# CAR 18:2;OH

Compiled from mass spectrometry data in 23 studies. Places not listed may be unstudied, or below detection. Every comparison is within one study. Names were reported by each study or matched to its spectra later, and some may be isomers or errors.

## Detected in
  liver (Mus musculus): 6 studies
  blood serum (Mus musculus): 3 studies
  blood (Homo sapiens): 2 studies
  blood plasma (Mus musculus): 2 studies
  glioma neurospheres (Homo sapiens): 1 study
  GSC 8-11 cells (Homo sapiens): 1 study
  skeletal muscle (Homo sapiens): 1 study
  muscle (Homo sapiens): 1 study
  blood plasma (Homo sapiens): 1 study
  left ventricle (Homo sapiens): 1 study
  red blood cells (Homo sapiens): 1 study
  brain (Mus musculus): 1 study
  CD8 T cells (Mus musculus): 1 study
  soleus muscle (Mus musculus): 1 study
  quadriceps muscle (Mus musculus): 1 study
  bone marrow (Mus musculus): 1 study
  heart (Mus musculus): 1 study
  kidney (Mus musculus): 1 study
  duodenum (Mus musculus): 1 study
  peripheral blood mononuclear cells (Mus musculus): 1 study
  liver macrophages (Mus musculus): 1 study
  spleen (Mus musculus): 1 study
  intestine (Rattus norvegicus): 1 study

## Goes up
  bone marrow of adult male C57BL/6J mice; high-fat diet vs normal diet: 1.6x (n=3)
  CD8 T cells purified from mice 7 days after bone marrow transplantation; graft-versus-host disease vs control: 2.4x (n=3)
  intestine of rats after sham surgery; glycerol trioleate gavage vs water gavage, both after sham surgery: 2.3x (n=8)
  soleus muscle of mice; treated diabetic vs untreated diabetic: 2x (n=5)

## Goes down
  blood plasma of LDLR-/- mice fed a high-fat high-sucrose diet; caloric restriction vs no restriction: 1.6x (n=5)
  human GSC 8-11 glioblastoma stem-like cells; ACADM knockdown (shACADM4) vs scrambled shRNA: 3.6x (n=4, technical repeats)
  human GSC 8-11 glioma stem cells; ACADM shRNA knockdown vs scrambled shRNA: 2.6x (n=4, technical repeats)